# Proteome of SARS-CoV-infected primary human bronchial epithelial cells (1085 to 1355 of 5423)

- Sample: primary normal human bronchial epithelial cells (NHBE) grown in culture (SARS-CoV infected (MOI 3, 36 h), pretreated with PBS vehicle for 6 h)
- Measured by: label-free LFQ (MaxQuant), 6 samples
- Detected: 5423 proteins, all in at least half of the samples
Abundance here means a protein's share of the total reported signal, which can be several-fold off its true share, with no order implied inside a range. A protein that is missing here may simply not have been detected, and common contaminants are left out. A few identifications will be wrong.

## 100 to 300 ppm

| Symbol | Accession | Name |
| --- | --- | --- |
| ADAR | P55265 | Double-stranded RNA-specific adenosine deaminase |
| AK3 | Q9UIJ7 | GTP:AMP phosphotransferase AK3, mitochondrial |
| ALDH4A1 | P30038 | Delta-1-pyrroline-5-carboxylate dehydrogenase, mitochondrial |
| AP3D1 | O14617 | AP-3 complex subunit delta-1 |
| ARL6IP5 | O75915 | PRA1 family protein 3 |
| ATP2B4 | P23634 | Plasma membrane calcium-transporting ATPase 4 |
| ATP5F1D | P30049 | ATP synthase F(1) complex subunit delta, mitochondrial |
| ATP5IF1 | Q9UII2 | ATPase inhibitor, mitochondrial |
| ATP6V1E1 | P36543 | V-type proton ATPase subunit E 1 |
| ATXN2L | Q8WWM7 | Ataxin-2-like protein |
| BCAR1 | P56945 | Breast cancer anti-estrogen resistance protein 1 |
| BOLA2 | Q9H3K6 | BolA-like protein 2 |
| CDC42BPB | Q9Y5S2 | Serine/threonine-protein kinase MRCK beta |
| CNOT9 | Q92600 | CCR4-NOT transcription complex subunit 9 |
| COBLL1 | Q53SF7 | Cordon-bleu protein-like 1 |
| COX5A | P20674 | Cytochrome c oxidase subunit 5A, mitochondrial |
| CRKL | P46109 | Crk-like protein |
| DHRS7 | Q9Y394 | Dehydrogenase/reductase SDR family member 7 |
| DPYSL3 | Q14195 | Dihydropyrimidinase-related protein 3 |
| EPHA2 | P29317 | Ephrin type-A receptor 2 |
| FXR1 | P51114 | RNA-binding protein FXR1 |
| GLB1 | P16278 | Beta-galactosidase |
| GLOD4 | Q9HC38 | Glyoxalase domain-containing protein 4 |
| GRHPR | Q9UBQ7 | Glyoxylate reductase/hydroxypyruvate reductase |
| HK2 | P52789 | Hexokinase-2 |
| IDH3B | O43837 | Isocitrate dehydrogenase [NAD] subunit beta, mitochondrial |
| IFI16 | Q16666 | Gamma-interferon-inducible protein 16 |
| IL1A | P01583 | Interleukin-1 alpha |
| LGMN | Q99538 | Legumain |
| LUC7L2 | Q9Y383 | Putative RNA-binding protein Luc7-like 2 |
| MAP2K2 | P36507 | Dual specificity mitogen-activated protein kinase kinase 2 |
| MAST4 | O15021 | Microtubule-associated serine/threonine-protein kinase 4 |
| MGLL | Q99685 | Monoglyceride lipase |
| MPST | P25325 | 3-mercaptopyruvate sulfurtransferase |
| NAA10 | P41227 | N-alpha-acetyltransferase 10 |
| NAP1L1 | P55209 | Nucleosome assembly protein 1-like 1 |
| NDUFS2 | O75306 | NADH dehydrogenase [ubiquinone] iron-sulfur protein 2, mitochondrial |
| NOP56 | O00567 | Nucleolar protein 56 |
| NPC1 | O15118 | NPC intracellular cholesterol transporter 1 |
| NSF | P46459 | Vesicle-fusing ATPase |
| OGA | O60502 | Protein O-GlcNAcase |
| OSBP | P22059 | Oxysterol-binding protein 1 |
| PALM2AKAP2 | Q9Y2D5 | PALM2-AKAP2 fusion protein |
| PCYOX1 | Q9UHG3 | Prenylcysteine oxidase 1 |
| PFAS | O15067 | Phosphoribosylformylglycinamidine synthase |
| PHGDH | O43175 | D-3-phosphoglycerate dehydrogenase |
| POFUT1 | Q9H488 | GDP-fucose protein O-fucosyltransferase 1 |
| PPP1R18 | Q6NYC8 | Phostensin |
| PRMT5 | O14744 | Protein arginine N-methyltransferase 5 |
| PRPS2 | P11908 | Ribose-phosphate pyrophosphokinase 2 |
| PSMB6 | P28072 | Proteasome subunit beta type-6 |
| PSMD12 | O00232 | 26S proteasome non-ATPase regulatory subunit 12 |
| PSMD9 | O00233 | 26S proteasome non-ATPase regulatory subunit 9 |
| RAB5B | P61020 | Ras-related protein Rab-5B |
| RPL35A | P18077 | Large ribosomal subunit protein eL33 |
| RPL36 | Q9Y3U8 | Large ribosomal subunit protein eL36 |
| RTKN | Q9BST9 | Rhotekin |
| S100A13 | Q99584 | Protein S100-A13 |
| SCFD1 | Q8WVM8 | Sec1 family domain-containing protein 1 |
| SDCBP | O00560 | Syntenin-1 |
| SEC23IP | Q9Y6Y8 | SEC23-interacting protein |
| SFXN1 | Q9H9B4 | Sideroflexin-1 |
| SH3GLB1 | Q9Y371 | Endophilin-B1 |
| SLC25A3 | Q00325 | Solute carrier family 25 member 3 |
| SLC6A14 | Q9UN76 | Sodium- and chloride-dependent neutral and basic amino acid transporter B(0+) |
| SNRPA | P09012 | U1 small nuclear ribonucleoprotein A |
| SPCS2 | Q15005 | Signal peptidase complex subunit 2 |
| SRI | P30626 | Sorcin |
| SRM | P19623 | Spermidine synthase |
| STAT1 | P42224 | Signal transducer and activator of transcription 1-alpha/beta |
| STK24 | Q9Y6E0 | Serine/threonine-protein kinase 24 |
| STT3A | P46977 | Dolichyl-diphosphooligosaccharide--protein glycosyltransferase subunit STT3A |
| TAF15 | Q92804 | TATA-binding protein-associated factor 2N |
| TARDBP | Q13148 | TAR DNA-binding protein 43 |
| TBCA | O75347 | Tubulin-specific chaperone A |
| TMED7/TICAM2 | Q9Y3B3 | Transmembrane emp24 domain-containing protein 7 |
| TOM1 | O60784 | Target of Myb1 membrane trafficking protein |
| TOMM70 | O94826 | Mitochondrial import receptor subunit TOM70 |
| TOP1 | P11387 | DNA topoisomerase 1 |
| TPP2 | P29144 | Tripeptidyl-peptidase 2 |
| TRAP1 | Q12931 | Heat shock protein 75 kDa, mitochondrial |
| VPS13D | Q5THJ4 | Intermembrane lipid transfer protein VPS13D |

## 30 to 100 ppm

| Gene | Protein id | Name | Matched species |
| --- | --- | --- | --- |
| ABCF1 | Q8NE71 | ATP-binding cassette sub-family F member 1 | Homo sapiens |
| ACBD3 | Q9H3P7 | Golgi resident protein GCP60 | Homo sapiens |
| ACIN1 | Q9UKV3 | Apoptotic chromatin condensation inducer in the nucleus | Homo sapiens |
| ACO1 | P21399 | Cytoplasmic aconitate hydratase | Homo sapiens |
| ACOT9 | Q9Y305 | Acyl-coenzyme A thioesterase 9, mitochondrial | Homo sapiens |
| ACOX1 | Q15067 | Peroxisomal acyl-coenzyme A oxidase 1 | Homo sapiens |
| ACY1 | Q03154 | Aminoacylase-1 | Homo sapiens |
| AGFG1 | P52594 | Arf-GAP domain and FG repeat-containing protein 1 | Homo sapiens |
| AGL | P35573 | Glycogen debranching enzyme | Homo sapiens |
| AKAP13 | Q12802 | A-kinase anchor protein 13 | Homo sapiens |
| AKR1C3 | P42330 | Aldo-keto reductase family 1 member C3 | Homo sapiens |
| AP2A2 | O94973 | AP-2 complex subunit alpha-2 | Homo sapiens |
| ARF6 | P62330 | ADP-ribosylation factor 6 | Homo sapiens |
| ARHGDIB | P52566 | Rho GDP-dissociation inhibitor 2 | Homo sapiens |
| ARPC5L | Q9BPX5 | Actin-related protein 2/3 complex subunit 5-like protein | Homo sapiens |
| ASS1 | P00966 | Argininosuccinate synthase | Homo sapiens |
| ATOX1 | O00244 | Copper transport protein ATOX1 | Homo sapiens |
| ATP6V0A1 | Q93050 | V-type proton ATPase 116 kDa subunit a 1 | Homo sapiens |
| BID | P55957 | BH3-interacting domain death agonist | Homo sapiens |
| BLMH | Q13867 | Bleomycin hydrolase | Homo sapiens |
| BZW2 | Q9Y6E2 | eIF5-mimic protein 1 | Homo sapiens |
| CAV2 | P51636 | Caveolin-2 | Homo sapiens |
| CCAR1 | Q8IX12 | Cell division cycle and apoptosis regulator protein 1 | Homo sapiens |
| CCAR2 | Q8N163 | Cell cycle and apoptosis regulator protein 2 | Homo sapiens |
| CCDC124 | Q96CT7 | Coiled-coil domain-containing protein 124 | Homo sapiens |
| CD99 | P14209 | CD99 antigen | Homo sapiens |
| CDC42BPG | Q6DT37 | Serine/threonine-protein kinase MRCK gamma | Homo sapiens |
| CIAPIN1 | Q6FI81 | Anamorsin | Homo sapiens |
| CMAS | Q8NFW8 | N-acylneuraminate cytidylyltransferase | Homo sapiens |
| COPS2 | P61201 | COP9 signalosome complex subunit 2 | Homo sapiens |
| COPS3 | Q9UNS2 | COP9 signalosome complex subunit 3 | Homo sapiens |
| COPS4 | Q9BT78 | COP9 signalosome complex subunit 4 | Homo sapiens |
| COPS6 | Q7L5N1 | COP9 signalosome complex subunit 6 | Homo sapiens |
| CYCS | P99999 | Cytochrome c | Homo sapiens |
| DDX19A | Q9NUU7 | ATP-dependent RNA helicase DDX19A | Homo sapiens |
| DECR1 | Q16698 | 2,4-dienoyl-CoA reductase [(3E)-enoyl-CoA-producing], mitochondrial | Homo sapiens |
| DIS3 | Q9Y2L1 | Exosome complex exonuclease RRP44 | Homo sapiens |
| DNAJC3 | Q13217 | DnaJ homolog subfamily C member 3 | Homo sapiens |
| DNPEP | Q9ULA0 | Aspartyl aminopeptidase | Homo sapiens |
| DOCK9 | Q9BZ29 | Dedicator of cytokinesis protein 9 | Homo sapiens |
| DPP9 | Q86TI2 | Dipeptidyl peptidase 9 | Homo sapiens |
| DYNC1LI1 | Q9Y6G9 | Cytoplasmic dynein 1 light intermediate chain 1 | Homo sapiens |
| ECHS1 | P30084 | Enoyl-CoA hydratase, mitochondrial | Homo sapiens |
| ECPAS | Q5VYK3 | Proteasome adapter and scaffold protein ECM29 | Homo sapiens |
| EIF2A | Q9BY44 | Eukaryotic translation initiation factor 2A | Homo sapiens |
| EIF3J | O75822 | Eukaryotic translation initiation factor 3 subunit J | Homo sapiens |
| ENSA | O43768 | Alpha-endosulfine | Homo sapiens |
| ESYT2 | A0FGR8 | Extended synaptotagmin-2 | Homo sapiens |
| EWSR1 | Q01844 | RNA-binding protein EWS | Homo sapiens |
| FAM114A1 | Q8IWE2 | Protein NOXP20 | Homo sapiens |
| FAM162A | Q96A26 | Protein FAM162A | Homo sapiens |
| FAM3C | Q92520 | Protein FAM3C | Homo sapiens |
| FAM83B | Q5T0W9 | Protein FAM83B | Homo sapiens |
| FKBP10 | Q96AY3 | Peptidyl-prolyl cis-trans isomerase FKBP10 | Homo sapiens |
| FKBP9 | O95302 | Peptidyl-prolyl cis-trans isomerase FKBP9 | Homo sapiens |
| GALE | Q14376 | UDP-glucose 4-epimerase | Homo sapiens |
| GAPVD1 | Q14C86 | GTPase-activating protein and VPS9 domain-containing protein 1 | Homo sapiens |
| GET3 | O43681 | ATPase GET3 | Homo sapiens |
| GMPPA | Q96IJ6 | Mannose-1-phosphate guanylyltransferase regulatory subunit alpha | Homo sapiens |
| GMPS | P49915 | GMP synthase [glutamine-hydrolyzing] | Homo sapiens |
| GOLGA4 | Q13439 | Golgin subfamily A member 4 | Homo sapiens |
| GORASP2 | Q9H8Y8 | Golgi reassembly-stacking protein 2 | Homo sapiens |
| GRPEL1 | Q9HAV7 | GrpE protein homolog 1, mitochondrial | Homo sapiens |
| GSDME | O60443 | Gasdermin-E | Homo sapiens |
| GSS | P48637 | Glutathione synthetase | Homo sapiens |
| H1-2 | P16403 | Histone H1.2 | Homo sapiens |
| HCFC1 | P51610 | Host cell factor 1 | Homo sapiens |
| HIP1R | O75146 | Huntingtin-interacting protein 1-related protein | Homo sapiens |
| HMGA2 | P52926 | High mobility group protein HMGI-C | Homo sapiens |
| HOMER3 | Q9NSC5 | Homer protein homolog 3 | Homo sapiens |
| HSD17B10 | Q99714 | 3-hydroxyacyl-CoA dehydrogenase type-2 | Homo sapiens |
| IKBIP | Q70UQ0 | Inhibitor of nuclear factor kappa-B kinase-interacting protein | Homo sapiens |
| ILK | Q13418 | Scaffold protein ILK | Homo sapiens |
| INF2 | Q27J81 | Inverted formin-2 | Homo sapiens |
| KPNA6/KPNA5 | O60684 | Importin subunit alpha-7 | Homo sapiens |
| LAMTOR5 | O43504 | Ragulator complex protein LAMTOR5 | Homo sapiens |
| M | P59596 | Membrane protein | Severe acute respiratory syndrome coronavirus |
| MAN2B1 | O00754 | Lysosomal alpha-mannosidase | Homo sapiens |
| MAP3K6 | O95382 | Mitogen-activated protein kinase kinase kinase 6 | Homo sapiens |
| MAPK14 | Q16539 | Mitogen-activated protein kinase 14 | Homo sapiens |
| MARK2 | Q7KZI7 | Serine/threonine-protein kinase MARK2 | Homo sapiens |
| MAT2B | Q9NZL9 | Methionine adenosyltransferase 2 subunit beta | Homo sapiens |
| MAVS | Q7Z434 | Mitochondrial antiviral-signaling protein | Homo sapiens |
| MCFD2 | Q8NI22 | Multiple coagulation factor deficiency protein 2 | Homo sapiens |
| ME1 | P48163 | NADP-dependent malic enzyme | Homo sapiens |
| MESD | Q14696 | LRP chaperone MESD | Homo sapiens |
| MFGE8 | Q08431 | Lactadherin | Homo sapiens |
| MGST3 | O14880 | Glutathione S-transferase 3, mitochondrial | Homo sapiens |
| MTDH | Q86UE4 | Protein LYRIC | Homo sapiens |
| MYO5B | Q9ULV0 | Unconventional myosin-Vb | Homo sapiens |
| NAA50 | Q9GZZ1 | N-alpha-acetyltransferase 50 | Homo sapiens |
| NCLN | Q969V3 | BOS complex subunit NCLN | Homo sapiens |
| NIPSNAP1 | Q9BPW8 | Protein NipSnap homolog 1 | Homo sapiens |
| NPC2 | P61916 | NPC intracellular cholesterol transporter 2 | Homo sapiens |
| NRDC | O43847 | Nardilysin | Homo sapiens |
| NUCB2 | P80303 | Nucleobindin-2 | Homo sapiens |
| NUDT5 | Q9UKK9 | ADP-sugar pyrophosphatase | Homo sapiens |
| NUP214 | P35658 | Nuclear pore complex protein Nup214 | Homo sapiens |
| NUP93 | Q8N1F7 | Nuclear pore complex protein Nup93 | Homo sapiens |
| NUP98 | P52948 | Nuclear pore complex protein Nup98-Nup96 | Homo sapiens |
| OPA1 | O60313 | Dynamin-like GTPase OPA1, mitochondrial | Homo sapiens |
| OSBPL3 | Q9H4L5 | Oxysterol-binding protein-related protein 3 | Homo sapiens |
| PAPSS1 | O43252 | Bifunctional 3'-phosphoadenosine 5'-phosphosulfate synthase 1 | Homo sapiens |
| PARP1 | P09874 | Poly [ADP-ribose] polymerase 1 | Homo sapiens |
| PARP4 | Q9UKK3 | Protein mono-ADP-ribosyltransferase PARP4 | Homo sapiens |
| PCNP | Q8WW12 | PEST proteolytic signal-containing nuclear protein | Homo sapiens |
| PDAP1 | Q13442 | 28 kDa heat- and acid-stable phosphoprotein | Homo sapiens |
| PDCD10 | Q9BUL8 | Programmed cell death protein 10 | Homo sapiens |
| PDCD5 | O14737 | Programmed cell death protein 5 | Homo sapiens |
| PDCD6 | O75340 | Programmed cell death protein 6 | Homo sapiens |
| PDHA1 | P08559 | Pyruvate dehydrogenase E1 component subunit alpha, somatic form, mitochondrial | Homo sapiens |
| PFDN5 | Q99471 | Prefoldin subunit 5 | Homo sapiens |
| PGRMC1 | O00264 | Membrane-associated progesterone receptor component 1 | Homo sapiens |
| PHPT1 | Q9NRX4 | 14 kDa phosphohistidine phosphatase | Homo sapiens |
| PLCB3 | Q01970 | 1-phosphatidylinositol 4,5-bisphosphate phosphodiesterase beta-3 | Homo sapiens |
| PLOD3 | O60568 | Multifunctional procollagen lysine hydroxylase and glycosyltransferase LH3 | Homo sapiens |
| PMPCA | Q10713 | Mitochondrial-processing peptidase subunit alpha | Homo sapiens |
| PNPO | Q9NVS9 | Pyridoxine-5'-phosphate oxidase | Homo sapiens |
| PPFIBP1 | Q86W92 | Liprin-beta-1 | Homo sapiens |
| PPP1CA | P62136 | Serine/threonine-protein phosphatase PP1-alpha catalytic subunit | Homo sapiens |
| PPP4R1 | Q8TF05 | Serine/threonine-protein phosphatase 4 regulatory subunit 1 | Homo sapiens |
| PRMT1 | Q99873 | Protein arginine N-methyltransferase 1 | Homo sapiens |
| PRPF19 | Q9UMS4 | Pre-mRNA-processing factor 19 | Homo sapiens |
| PSAT1 | Q9Y617 | Phosphoserine aminotransferase | Homo sapiens |
| PTBP3 | O95758 | Polypyrimidine tract-binding protein 3 | Homo sapiens |
| PTMS | P20962 | Parathymosin | Homo sapiens |
| PUF60 | Q9UHX1 | Poly(U)-binding-splicing factor PUF60 | Homo sapiens |
| PYCARD | Q9ULZ3 | Apoptosis-associated speck-like protein containing a CARD | Homo sapiens |
| RAB18 | Q9NP72 | Ras-related protein Rab-18 | Homo sapiens |
| RAB21 | Q9UL25 | Ras-related protein Rab-21 | Homo sapiens |
| RAB5A | P20339 | Ras-related protein Rab-5A | Homo sapiens |
| RABGGTA | Q92696 | Geranylgeranyl transferase type-2 subunit alpha | Homo sapiens |
| RALY | Q9UKM9 | RNA-binding protein Raly | Homo sapiens |
| RASA1 | P20936 | Ras GTPase-activating protein 1 | Homo sapiens |
| RBM25 | P49756 | RNA-binding protein 25 | Homo sapiens |
| RPL18 | Q07020 | Large ribosomal subunit protein eL18 | Homo sapiens |
| RPL30 | P62888 | Large ribosomal subunit protein eL30 | Homo sapiens |
| RPL36AL | Q969Q0 | Ribosomal protein eL42-like | Homo sapiens |
| RPTN | Q6XPR3 | Repetin | Homo sapiens |
| RSU1 | Q15404 | Ras suppressor protein 1 | Homo sapiens |
| RTN3 | O95197 | Reticulon-3 | Homo sapiens |
| SCAMP2 | O15127 | Secretory carrier-associated membrane protein 2 | Homo sapiens |
| SCD | O00767 | Stearoyl-CoA desaturase | Homo sapiens |
| SDC1 | P18827 | Syndecan-1 | Homo sapiens |
| SEC22B | O75396 | Vesicle-trafficking protein SEC22b | Homo sapiens |
| SEC23B | Q15437 | Protein transport protein Sec23B | Homo sapiens |
| SEC24C | P53992 | Protein transport protein Sec24C | Homo sapiens |
| SEPTIN10 | Q9P0V9 | Septin-10 | Homo sapiens |
| SERPINB13 | Q9UIV8 | Serpin B13 | Homo sapiens |
| SF3A3 | Q12874 | Splicing factor 3A subunit 3 | Homo sapiens |
| SH3GLB2 | Q9NR46 | Endophilin-B2 | Homo sapiens |
| SH3PXD2B | A1X283 | SH3 and PX domain-containing protein 2B | Homo sapiens |
| SLC25A6 | P12236 | ADP/ATP translocase 3 | Homo sapiens |
| SLTM | Q9NWH9 | SAFB-like transcription modulator | Homo sapiens |
| SNRNP40 | Q96DI7 | U5 small nuclear ribonucleoprotein 40 kDa protein | Homo sapiens |
| SNRPD2 | P62316 | Small nuclear ribonucleoprotein Sm D2 | Homo sapiens |
| SOWAHC | Q53LP3 | Ankyrin repeat domain-containing protein SOWAHC | Homo sapiens |
| SPATS2L | Q9NUQ6 | SPATS2-like protein | Homo sapiens |
| SPINT1 | O43278 | Kunitz-type protease inhibitor 1 | Homo sapiens |
| SRP68 | Q9UHB9 | Signal recognition particle subunit SRP68 | Homo sapiens |
| SRP72 | O76094 | Signal recognition particle subunit SRP72 | Homo sapiens |
| SRSF4 | Q08170 | Serine/arginine-rich splicing factor 4 | Homo sapiens |
| STAT6 | P42226 | Signal transducer and activator of transcription 6 | Homo sapiens |
| STAU1 | O95793 | Double-stranded RNA-binding protein Staufen homolog 1 | Homo sapiens |
| STX12 | Q86Y82 | Syntaxin-12 | Homo sapiens |
| SUCLG1 | P53597 | Succinate--CoA ligase [ADP/GDP-forming] subunit alpha, mitochondrial | Homo sapiens |
| SUN2 | Q9UH99 | SUN domain-containing protein 2 | Homo sapiens |
| SYNE2 | Q8WXH0 | Nesprin-2 | Homo sapiens |
| TBC1D2 | Q9BYX2 | TBC1 domain family member 2A | Homo sapiens |
| TFRC | P02786 | Transferrin receptor protein 1 | Homo sapiens |
| TIPRL | O75663 | TIP41-like protein | Homo sapiens |
| TMED9 | Q9BVK6 | Transmembrane emp24 domain-containing protein 9 | Homo sapiens |
| TMPO | P42167 | Lamina-associated polypeptide 2, isoforms beta/gamma | Homo sapiens |
| TOMM40 | O96008 | Mitochondrial import receptor subunit TOM40 homolog | Homo sapiens |
| TOR1AIP2 | Q8NFQ8 | Torsin-1A-interacting protein 2 | Homo sapiens |
| TPP1 | O14773 | Tripeptidyl-peptidase 1 | Homo sapiens |
| TRA2B | P62995 | Transformer-2 protein homolog beta | Homo sapiens |
| TRPM6 | Q9BX84 | Transient receptor potential cation channel subfamily M member 6 | Homo sapiens |
| UBE2K | P61086 | Ubiquitin-conjugating enzyme E2 K | Homo sapiens |
| UBE2V1 | Q13404 | Ubiquitin-conjugating enzyme E2 variant 1 | Homo sapiens |
| UBXN1 | Q04323 | UBX domain-containing protein 1 | Homo sapiens |
| UFL1 | O94874 | E3 UFM1-protein ligase 1 | Homo sapiens |
| UMPS | P11172 | Uridine 5'-monophosphate synthase | Homo sapiens |
| UQCRFS1/UQCRFS1P1 | P47985 | Cytochrome b-c1 complex subunit Rieske, mitochondrial | Homo sapiens |
| UROD | P06132 | Uroporphyrinogen decarboxylase | Homo sapiens |
| USP7 | Q93009 | Ubiquitin carboxyl-terminal hydrolase 7 | Homo sapiens |
| VDAC3 | Q9Y277 | Non-selective voltage-gated ion channel VDAC3 | Homo sapiens |
| WDR77 | Q9BQA1 | Methylosome protein WDR77 | Homo sapiens |
| ZC3HAV1 | Q7Z2W4 | Zinc finger CCCH-type antiviral protein 1 | Homo sapiens |